Title: Proteins co-purifying with FLAG-tagged COA7 from Triton X-100 lysates of human cells

COA7 is a heme-binding disulfide reductase of the mitochondrial intermembrane space that acts early in the assembly of cytochrome c oxidase. Human cultured cells expressing FLAG-tagged COA7 and wild-type control cells were lysed in Triton X-100 and subjected to anti-FLAG pull-down without cross-linking. Triton X-100 solubilises all cellular membranes and breaks up many membrane protein complexes, unlike the milder detergent digitonin.

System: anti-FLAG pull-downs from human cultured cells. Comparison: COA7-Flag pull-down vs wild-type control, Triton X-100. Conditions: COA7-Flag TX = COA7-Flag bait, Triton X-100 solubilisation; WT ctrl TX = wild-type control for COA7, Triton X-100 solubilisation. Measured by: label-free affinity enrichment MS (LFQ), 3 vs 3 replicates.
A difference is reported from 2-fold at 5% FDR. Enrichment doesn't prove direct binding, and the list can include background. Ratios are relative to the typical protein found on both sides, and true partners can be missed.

Of 811 proteins compared, 55 were enriched.

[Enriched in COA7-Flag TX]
COA7 [Q96BR5]: 1800x, 3/3 agree, q=5e-06; CHCHD4 [Q8N4Q1]: 45x, 3/3 agree, q=0.002; LONP1 [P36776]: 35x, 3/3 agree, q=5e-05; NSF [P46459]: 26x, 3/3 agree, q=0.004; RCN2 [Q14257]: 17x, 3/3 agree, q=2e-06; CALU [O43852]: 11x, 3/3 agree, q=1e-05; ATP5MK [Q96IX5]: 9.2x, 3/3 agree, q=9e-05; ANK3 [Q12955]: 9x, 3/3 agree, q=0.005; CLPB [Q9H078]: 8x, 3/3 agree, q=2e-06; HSDL1 [Q3SXM5]: 6.8x, 3/3 agree, q=0.006; VDAC2 [P45880]: 5.8x, 3/3 agree, q=0.001; HAX1 [O00165]: 5.6x, 3/3 agree, q=5e-05; PCMT1 [P22061]: 4.8x, 3/3 agree, q=0.02; MTCH2 [Q9Y6C9]: 4.7x, 3/3 agree, q=0.005; HSPA5 [P11021]: 4.6x, 3/3 agree, q=4e-05; TXN [P10599]: 4.6x, 3/3 agree, q=0.04; GNPAT [O15228]: 4.5x, 3/3 agree, q=5e-05; GCAT [O75600]: 4.1x, 3/3 agree, q=0.002; RANBP2 [P49792]: 3.7x, 3/3 agree, q=0.008; VDAC3 [Q9Y277]: 3.7x, 3/3 agree, q=0.0004; EIF4B [P23588]: 3.6x, 3/3 agree, q=0.005; TIMM23/TIMM23B [O14925]: 3.5x, 3/3 agree, q=0.005; DNAJB11 [Q9UBS4]: 3.4x, 2/2 agree, q=0.02; GNB1 [P62873]: 3.4x, 3/3 agree, q=0.005; OS9 [Q13438]: 3.4x, 2/2 agree, q=0.03; GLRX5 [Q86SX6]: 3.2x, 3/3 agree, q=0.01; AIFM1 [O95831]: 3.1x, 3/3 agree, q=5e-05; SLC12A2 [P55011]: 3.1x, 3/3 agree, q=0.008; CKMT1A [P12532]: 2.9x, 3/3 agree, q=0.0004.
SDHA [P31040]: 2.9x, 3/3 agree, q=0.02; ERLIN2 [O94905]: 2.9x, 3/3 agree, q=0.0003; PABPC4 [Q13310]: 2.9x, 3/3 agree, q=0.002; HSPA8 [P11142]: 2.7x, 3/3 agree, q=0.001; MTFP1 [Q9UDX5]: 2.7x, 3/3 agree, q=0.03; RNASE7 [Q9H1E1]: 2.6x, 3/3 agree, q=0.03; CTSB [P07858]: 2.6x, 3/3 agree, q=0.04; HSPA1A/HSPA1B [P0DMV8]: 2.5x, 3/3 agree, q=0.006; TIMM8A [O60220]: 2.5x, 3/3 agree, q=0.03; MAP1B [P46821]: 2.5x, 3/3 agree, q=0.007; PRDX5 [P30044]: 2.3x, 3/3 agree, q=0.01; HSPD1 [P10809]: 2.2x, 3/3 agree, q=0.02; SAMM50 [Q9Y512]: 2.2x, 3/3 agree, q=0.02; NME2/NME2P1/NME1 [P22392]: 2.1x, 3/3 agree, q=0.05; STOML2 [Q9UJZ1]: 2.1x, 3/3 agree, q=0.02; EIF2AK3 [Q9NZJ5]: 2.1x, 2/2 agree, q=0.03; UGGT2 [Q9NYU1]: 2.1x, 3/3 agree, q=0.005; PDIA6 [Q15084]: 2.1x, 3/3 agree, q=0.0004; RCN1 [Q15293]: 2x, 3/3 agree, q=0.008.

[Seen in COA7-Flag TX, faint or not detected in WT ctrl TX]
VEZT [Q9HBM0]: 3/3 replicates; CPOX [P36551]: 3/3 replicates; PDP1 [Q9P0J1]: 3/3 replicates; LPCAT1 [Q8NF37]: 3/3 replicates; SEC16A [O15027]: 3/3 replicates; GNAI3 [P08754]: 3/3 replicates; BCAT2 [O15382]: 3/3 replicates.

The strongest co-purifying protein is CHCHD4 (MIA40), the oxidoreductase that imports and folds cysteine-rich intermembrane-space proteins such as COA7, alongside the mitochondrial quality-control enzymes LONP1 and CLPB. Several endoplasmic reticulum lumen proteins (RCN2, CALU, HSPA5, DNAJB11, OS9) are also enriched; because Triton X-100 dissolves all membranes, these may reflect binding after lysis rather than contacts inside mitochondria.